ATP synthase subunit d, mitochondrial (XP_017281084.1) in Kryptolebias marmoratus

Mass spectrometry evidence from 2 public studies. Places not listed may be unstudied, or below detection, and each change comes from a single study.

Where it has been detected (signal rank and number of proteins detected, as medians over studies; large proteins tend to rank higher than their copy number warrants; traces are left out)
• forebrain — no. 90 of 1200 (1 study)
• liver — no. 160 of 800 (1 study)
• brain — no. 160 of 810 (1 study)